**Mus musculus Micu1, Calcium uptake protein 1, mitochondrial**

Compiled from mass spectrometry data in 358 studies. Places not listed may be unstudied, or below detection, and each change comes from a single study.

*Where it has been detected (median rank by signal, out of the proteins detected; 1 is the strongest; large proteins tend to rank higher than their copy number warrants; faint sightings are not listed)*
• late 2-cell embryo — no. 740 of 5200 (2 studies, 630 to 850)
• late 1-cell embryo — no. 770 of 5200 (2 studies, 610 to 920)
• colon epithelial cells — no. 930 of 5800 (4 studies, 670 to 1100)
• MII oocytes — no. 910 of 5200 (3 studies, 720 to 1100)
• diaphragm — no. 1000 of 6100 (1 study)
• oocytes — no. 750 of 2800 (6 studies, 170 to 1600)
• colon epithelium (Mus musculus with Citrobacter rodentium) — no. 1200 of 6300 (1 study)
• dentate gyrus — no. 1000 of 4700 (1 study)
• oocytes and preimplantation embryos — no. 790 of 2600 (1 study)
• gastric epithelial cells — no. 1000 of 4400 (1 study)
• KPK cells — no. 940 of 3700 (1 study)
• mast cells — no. 1300 of 6600 (1 study)
• Th17 cells — no. 1200 of 6000 (1 study)
• NSC-34 cells — no. 1300 of 6300 (1 study)
• intestinal epithelial cells — no. 1400 of 7300 (1 study)
• germinal vesicle oocytes — no. 1000 of 3800 (2 studies, 930 to 1100)
• 8-cell embryo — no. 830 of 2400 (3 studies, 660 to 850)
• 4-cell embryo — no. 780 of 2000 (3 studies, 690 to 810)
• thalamus — no. 1700 of 8800 (1 study)
• cortical astrocytes — no. 1500 of 6500 (1 study)
• KP-1 cells — no. 1100 of 3600 (1 study)
• morula — no. 1100 of 3300 (3 studies, 780 to 1100)
• 2-cell embryo — no. 820 of 1800 (2 studies, 740 to 900)
• olfactory bulb — no. 1400 of 5200 (2 studies, 1200 to 1600)
• type II pneumocytes — no. 800 of 1600 (1 study)
• 1-cell embryo — no. 920 of 2000 (2 studies, 870 to 960)
• Paneth cells (Mus musculus with Salmonella enterica) — no. 1400 of 4600 (1 study)
• blastocyst — no. 1500 of 5100 (2 studies, 1100 to 1900)
• Paneth cells — no. 1500 of 4600 (1 study)
• cultured hippocampal neurons — no. 1500 of 4400 (1 study)
• metaphase II oocytes — no. 890 of 1600 (1 study)
• small intestine epithelium — no. 1500 of 4200 (2 studies, 1100 to 1800)
• intestinal organoids — no. 1600 of 5300 (2 studies, 1400 to 1900)
• cerebellum — no. 1800 of 6000 (7 studies, 1400 to 3700)
• fibroblasts — no. 1800 of 6400 (2 studies, 1300 to 2400)
• prefrontal cortex — no. 1700 of 5600 (4 studies, 1500 to 2200)
• calvarial osteoblasts — no. 1700 of 4800 (1 study)
• pancreatic cancer cells — no. 2000 of 7100 (1 study)
• proximal colon — no. 1900 of 5900 (1 study)
• frontal cortex — no. 1800 of 5400 (2 studies, 1400 to 2200)
• peritoneal macrophages — no. 2000 of 6800 (1 study)
• C2C12 myotubes — no. 1500 of 3600 (3 studies, 1500 to 1900)
• spinal cord — no. 1800 of 5300 (2 studies, 1600 to 2000)
• forebrain excitatory neurons — no. 1700 of 4700 (1 study)
• ileum — no. 2000 of 6100 (1 study)
• intestinal crypts — no. 1600 of 3800 (2 studies, 1400 to 1800)
• distal colon — no. 2000 of 6000 (1 study)
• lymph node T cells — no. 2200 of 7000 (1 study)
• intestine — no. 2400 of 7600 (3 studies, 1800 to 5300)
• hippocampus — no. 1900 of 4800 (28 studies, middle half 1600 to 2200)
• Hoxb8-derived neutrophils — no. 1800 of 3900 (1 study)
• skeletal muscle — no. 1700 of 3700 (6 studies, 1300 to 3400)
• striatum — no. 2200 of 6100 (6 studies, 1400 to 3200)
• LLC cells — no. 2100 of 5500 (1 study)
• cecal submucosal edema — no. 1300 of 2100 (1 study)
• dorsal root ganglion — no. 2600 of 7900 (3 studies, 2100 to 2600)
• tendon — no. 1800 of 3600 (1 study)
• hippocampal CA pyramidal cell layer — no. 1800 of 3800 (1 study)
• thoracic aorta — no. 2700 of 7900 (1 study)
• iKras PDAC cells — no. 2100 of 5100 (1 study)
• cerebral cortex — no. 2400 of 6300 (11 studies, middle half 2200 to 3100)
• full-grown oocytes — no. 1700 of 3200 (2 studies, 1100 to 2300)
• muscle-tendon junction — no. 1800 of 3400 (1 study)
• cortical neurons — no. 2300 of 5800 (6 studies, 1300 to 4300)
• reprogrammed hepatocytes — no. 1900 of 3800 (1 study)
• AML12 cells — no. 2400 of 5800 (2 studies, 1400 to 3400)
• brain — no. 2400 of 5800 (30 studies, middle half 2100 to 2900)
• cardiac endothelial cells — no. 1500 of 2100 (1 study)
• brown adipose tissue — no. 2500 of 6300 (2 studies, 2200 to 2800)
• T cells — no. 2500 of 6100 (1 study)
• forebrain — no. 2800 of 7600 (1 study)
• soleus muscle — no. 2200 of 4900 (4 studies, 1900 to 2500)
• embryonic fibroblasts — no. 2600 of 6400 (19 studies, middle half 2400 to 3200)
• dentate gyrus granule cell layer — no. 2000 of 3700 (1 study)
• MH22a cells — no. 2600 of 6300 (1 study)
• muscle — no. 2000 of 3500 (1 study)
• small intestine — no. 2600 of 6000 (2 studies, 2500 to 2700)
• N9 microglia — no. 2600 of 6300 (1 study)
• liver sinusoidal endothelial cells — no. 2700 of 6500 (1 study)
• retina — no. 2600 of 5900 (6 studies, 1400 to 3800)
• RAW264.7 cells — no. 2300 of 4500 (2 studies, 1600 to 3000)
• jejunum — no. 2800 of 6700 (2 studies, 2300 to 3400)
• mini-oocytes — no. 2700 of 6000 (1 study)
• lymph node fibroblastic reticular cells — no. 1900 of 2800 (1 study)
• heart left ventricle — no. 2500 of 5000 (1 study)
• mixed forebrain culture — no. 2100 of 3300 (1 study)
• large intestine — no. 3000 of 7300 (1 study)
• circle of Willis — no. 2300 of 4000 (1 study)
• visceral adipose tissue — no. 3400 of 8700 (1 study)
• colon — no. 2800 of 6100 (6 studies, 1900 to 3600)
• hippocampal neurons — no. 3100 of 7300 (2 studies, 2600 to 3600)
• primary myoblasts — no. 2600 of 5000 (2 studies, 2200 to 3000)
• C2C12 cells — no. 2800 of 6100 (2 studies, 2000 to 3700)
• bEnd.3 cells — no. 2700 of 5300 (2 studies, 2200 to 3100)
• cecum — no. 2400 of 4200 (1 study)
• subcutaneous adipose tissue — no. 3500 of 8700 (1 study)
• corpus callosum — no. 2700 of 5100 (2 studies, 2200 to 3200)
• CD4+ T cells — no. 3200 of 7100 (3 studies, 2800 to 4500)
• testis — no. 3300 of 7800 (4 studies, 1900 to 4800)
• gastrocnemius muscle — no. 2400 of 4000 (2 studies, 1800 to 3100)
• NIH-3T3 cells — no. 3000 of 6200 (4 studies, 2800 to 3800)
• bone marrow inflammatory monocytes — no. 3100 of 6700 (1 study)
• bone marrow neutrophils — no. 2500 of 4000 (3 studies, 2200 to 2600)
• MEF cells — no. 2800 of 5100 (1 study)
• cortico-hippocampal neurons — no. 2500 of 4000 (1 study)
• GT1-7 cells — no. 2500 of 4200 (1 study)
• embryo head — no. 3400 of 7400 (1 study)
• peritoneal exudate cells — no. 2800 of 4700 (1 study)
• B16-F10 cells — no. 3500 of 7400 (1 study)
• lung neutrophils — no. 2500 of 4000 (2 studies, 2300 to 2800)
• lineage-negative bone marrow cells — no. 2600 of 4000 (1 study)
• neural retina — no. 3200 of 6200 (2 studies, 2300 to 4200)
• blood basophils — no. 2500 of 3700 (1 study)
• leukemia stem cells — no. 3200 of 6100 (2 studies, 1400 to 5000)
• ML-1 cells — no. 3400 of 7000 (1 study)
• bone marrow-derived macrophages — no. 3300 of 6300 (6 studies, 2200 to 3400)
• kidney — no. 3300 of 6600 (13 studies, middle half 3200 to 3700)
• sciatic nerve — no. 3500 of 7000 (3 studies, 2000 to 4200)
• liver endothelial cells — no. 2700 of 4100 (1 study)
• tenocytes — no. 3300 of 6200 (1 study)
• preosteoclasts — no. 3100 of 5600 (1 study)
• kidney tubules — no. 3300 of 6100 (2 studies, 3100 to 3400)
• astrocytes — no. 3500 of 6800 (2 studies, 2800 to 4200)
• kidney glomerulus — no. 4000 of 8800 (1 study)
• liver — no. 3400 of 6400 (24 studies, middle half 2700 to 4100)
• nucleus pulposus — no. 2800 of 4300 (1 study)
• Hoxb8-derived macrophages — no. 2800 of 4300 (1 study)
• Neuro-2a cells — no. 3700 of 7200 (2 studies, 3500 to 3900)
• peritoneal mast cells — no. 3000 of 4700 (1 study)
• hepatocytes — no. 3700 of 7100 (2 studies, 3300 to 4100)
• primary neurons — no. 4200 of 9200 (1 study)
• CD8+ T cells — no. 3800 of 7400 (4 studies, 1700 to 4300)
• glomerulus — no. 2900 of 4200 (3 studies, 2400 to 3400)
• J774A.1 cells — no. 3500 of 5900 (1 study)
• paw skin — no. 3800 of 6900 (2 studies, 3700 to 3900)
• mIMCD3 cells — no. 3400 of 5400 (1 study)
• blood myeloid cells — no. 3600 of 6000 (1 study)
• podocytes — no. 3400 of 5500 (2 studies, 2400 to 4500)
• muscle stem cells — no. 3600 of 5900 (2 studies, 3000 to 4100)
• pericytes — no. 3300 of 5000 (1 study)
• cardiac outflow tract — no. 3700 of 6200 (1 study)
• lung — no. 4000 of 7300 (8 studies, middle half 3400 to 4400)
• hepatoma cells — no. 4400 of 8600 (1 study)
• colon (Mus musculus with Citrobacter rodentium) — no. 3300 of 4700 (1 study)
• Hepa 1-6 cells — no. 3700 of 6100 (2 studies, 2600 to 4900)
• B cells — no. 4100 of 7500 (1 study)
• brain endothelial cells — no. 3600 of 5500 (1 study)
• nucleus accumbens — no. 3500 of 5400 (1 study)
• cortex — no. 3600 of 5400 (2 studies, 2600 to 4700)
• spinal cord stem cell cultures — no. 4400 of 7700 (1 study)
• stomach — no. 4400 of 7700 (3 studies, 4300 to 4600)
• hypothalamus — no. 4400 of 7100 (3 studies, 2300 to 4900)
• small cell lung cancer cells — no. 4000 of 5700 (1 study)
• pelvis — no. 4200 of 6100 (1 study)
• pancreas — no. 4800 of 7900 (1 study)
• lung fibroblasts — no. 4500 of 7100 (1 study)
• Th2 cells — no. 4600 of 7200 (1 study)
• IMG microglial cells — no. 4800 of 7700 (2 studies, 4500 to 5200)
• spleen — no. 5100 of 8300 (5 studies, 3400 to 6000)
• forearm bone — no. 4500 of 6400 (1 study)
• pancreatic islets — no. 5200 of 8500 (2 studies, 4700 to 5600)
• spinal cord macrophages — no. 5100 of 8400 (1 study)
• gonadal white adipocytes — no. 4900 of 7600 (1 study)
• blood progenitor cells — no. 5200 of 8300 (1 study)
• microglia — no. 5400 of 8500 (2 studies, 5000 to 5800)
• glomeruli — no. 5900 of 9700 (1 study)
• activated B cells — no. 5400 of 7800 (2 studies, 4800 to 5900)
• thymus — no. 5400 of 7900 (2 studies, 5300 to 5500)

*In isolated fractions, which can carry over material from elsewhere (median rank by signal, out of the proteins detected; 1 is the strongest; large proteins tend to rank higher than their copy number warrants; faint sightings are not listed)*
• embryonic fibroblasts, chromatin gradient fraction 4 — no. 320 of 1900 (1 study)
• hippocampus, autophagic vesicles — no. 410 of 1800 (1 study)
• tail tendon, soluble fraction — no. 490 of 2600 (1 study)
• prefrontal cortex, synaptic membranes — no. 670 of 3100 (1 study)
• urinary bladder, integral membranes — no. 540 of 1800 (1 study)
• brain, mitochondria — no. 630 of 2500 (2 studies, 430 to 830)
• hippocampus, synaptosomes — no. 830 of 3900 (4 studies, 630 to 1000)
• brain, membranes — no. 920 of 4300 (2 studies, 880 to 970)
• GT1-7 cells, mitochondria — no. 840 of 3400 (1 study)
• heart, membranes — no. 740 of 2700 (1 study)
• cerebral cortex, synaptosomes — no. 1200 of 6400 (2 studies, 990 to 1400)
• striatum, synaptic membranes — no. 830 of 3000 (1 study)
• GT1-7 cells, light organelle pellet — no. 1000 of 3500 (1 study)
• cerebral cortex, synaptoneurosomes — no. 1900 of 8600 (1 study)
• striatum, synaptosomes — no. 2100 of 7800 (1 study)
• bone marrow, membranes — no. 2500 of 8500 (1 study)

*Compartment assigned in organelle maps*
• mitochondrion — cortical neurons

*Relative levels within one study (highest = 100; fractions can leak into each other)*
• brain 100, kidney 50, liver 45
• brain 100, kidney 48, liver 32
• small intestine 100, brain 87, large intestine 85, stomach 48, down to spleen 16
• sciatic nerve 100, dorsal spinal cord 79, dorsal root ganglion 68, paw skin 35
• fractions of 4T1 cells: blebbisomes 100, 2800 g pellet 65, large extracellular vesicles 32, motile vesicles 31, down to small extracellular vesicles 5

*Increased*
• B cells purified from lymph nodes of adult C57BL/6 mice | anti-IgM + anti-CD40 + IL-4 (40 h) vs naive | 2.9-fold (n=3)
• brown adipose tissue of adult mice | germline Ucp1 knockout vs wild type | 1.6-fold (n=8)
• mouse embryonic fibroblasts and early iPSC colonies during reprogramming with Yamanaka factors | day 3 vs day 0 of reprogramming, CYLD-deficient | 1.6-fold (n=3)
• cortex of E15.5 mouse embryos | Yamanaka factor induction (i4F-NES) vs control | 2.1-fold (n=4)
• gastrocnemius muscle of adult male mice | COX10 knockout vs wild type | 1.9-fold (n=3)
• ultrapure mitochondria isolated from hearts of 17-week-old mice | Ssbp1 knockout vs control | 2.9-fold (n=5)
• neutrophils differentiated from mouse Hoxb8 cells for 4 days vs mouse Hoxb8 cell-derived progenitors, before differentiation | day 4 neutrophils vs day 0 progenitors, control cells | 4.9-fold (n=3)
• mini-gut organoids grown from mouse Lgr5+ intestinal stem cells in Matrigel | differentiated enterocyte-like state (Wnt inhibition with IWP-2) vs crypt-like state (Wnt stimulation with CHIR99021) | 1.6-fold (n=3)
• mini-gut organoids grown in Matrigel from mouse Lgr5+ intestinal stem cells | differentiated (Wnt inhibition, IWP-2) vs crypt-like (Wnt stimulation, CHIR99021) | 1.6-fold (n=3)
• liver of mice | Coasy ASO vs control ASO, both on CDAHFD | 1.6-fold (n=6)
• liver tissue of adult male C57BL/6N mice on a chow diet | IMT vs vehicle, both on a chow diet | 1.7-fold (n=3)
• liver tissue of adult male C57BL/6N mice on a high-fat diet | IMT vs vehicle, both on a high-fat diet | 1.6-fold (n=3)
• ultrapure mitochondria isolated from liver of adult male C57BL/6N mice on a chow diet | IMT vs vehicle, both on a chow diet | 2-fold (n=3)
• ultrapure mitochondria isolated from liver of adult male C57BL/6N mice on a high-fat diet | IMT vs vehicle, both on a high-fat diet | 2-fold (n=3)
• mouse embryonic fibroblast (MEF) cells | osmotic stress (sucrose 450 mosm/L, 24 h) vs control medium, both Bpgm knockdown | 1.8-fold (n=5)
• oocytes isolated from mouse ovaries | postnatal day 5 vs day 2 | 1.5-fold (n=6)
• oocytes isolated from mouse ovaries | postnatal day 15 vs day 10 | 2.1-fold (n=6)
• primary myoblasts isolated from mouse gastrocnemius muscle and expanded in culture | ERK inhibitor (24 h) vs DMSO | 2-fold (n=3)
• right ventricle of mice | Pkp2 conditional knockout vs control | 1.3-fold (n=5)
• sorted male germ cells from mouse testis | round spermatids vs late diplotene spermatocytes | 3.4-fold (n=3)
• skeletal muscle of C57BL/6N mice | CAG-TFAM overexpression vs control | 1.9-fold (n=4)
• sorted male germ cells from mouse testis | zygotene vs leptotene spermatocytes | 1.6-fold (n=3)
• testes of adult mice | Mov10l1 conditional knockout vs littermate control | 2.6-fold (n=5)
• testis of six-week-old male C57 mice | NHWD870 (4 mg/kg, 3 weeks) vs untreated | 1.5-fold (n=3)

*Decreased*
• whole aorta of Srf-floxed mice treated with tamoxifen | smooth muscle Srf knockout vs Cre-negative control | 1.6-fold (n=6)
• B cells purified from lymph nodes of adult C57BL/6 mice | anti-CD40 (40 h) vs naive | 2.4-fold (n=3)
• blastocysts from C57BL/6J female x PWK/PhJ male mice, cultured in vitro from 8-cell embryos vs full-grown oocytes of C57BL/6J female mice | blastocyst vs full-grown oocyte | 3.1-fold (n=2)
• in vitro activated cytotoxic T lymphocytes from mouse, maintained in IL-2 | Usp30 knockout vs wild type, IL-2 maintained | 3.5-fold (n=4)
• in vitro activated cytotoxic T lymphocytes from mouse, maintained in IL-2 | Usp30 knockout vs wild type, both restimulated with anti-CD3 for 4.5 h plus cycloheximide | 3.7-fold (n=4)
• gastrocnemius muscle of adult male mice | muscle-specific Taz knockout vs wild type, both on high-fat control diet | 2.2-fold (n=5)
• gastrocnemius muscle of adult male mice | muscle-specific Taz knockout vs wild type, both on high-fat diet with fish oil | 1.6-fold (n=4)
• cultured primary mouse mast cells | IgE and IL-4 vs untreated | 1.5-fold (n=4)
• cultured primary mouse mast cells | IL-4 and IL-33 vs untreated | 1.5-fold (n=4)
• superior mesenteric artery of 14-week-old mice | smooth muscle-specific LRP1 knockout vs wild type | quantified only in wild type (n=4)

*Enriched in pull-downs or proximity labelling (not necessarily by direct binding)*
• BiCAP GFP-trap pull-downs of FAM134B1-Venus fragment complexes from C2C12 myotubes | FAM134B1/FAM134B2 complex pull-down vs uninduced control | 2.8-fold (n=4)
• BioID streptavidin pull-downs from cultured mouse cortical neurons | GRIA2 BioID pull-down vs luciferase BioID control | 2.4-fold (n=3)

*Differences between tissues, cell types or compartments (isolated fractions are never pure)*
• Mus musculus | isolated brain endothelial cells vs full brain tissue | 2.8-fold lower (n=4)
• Mus musculus | hippocampus vs cerebral cortex | 1.6-fold higher (n=16)
• Mus musculus | kidney vs brain | 2-fold lower (n=2)
• Mus musculus | kidney vs brain | 2.1-fold lower (n=2)
• Mus musculus nuclear extract | kidney vs liver, ZT4 | 3.8-fold lower (n=3)
• Mus musculus | liver vs brain | 2.2-fold lower (n=2)
• Mus musculus | liver vs brain | 3.2-fold lower (n=2)
• Mus musculus nuclear extract | lung vs liver, ZT7 | 1.7-fold higher (n=3)
• Mus musculus | podocytes vs endothelial cells | 2.5-fold higher (n=5)
• Mus musculus | epithelial cell-enriched fraction vs whole jejunum tissue | 2.8-fold higher (n=9)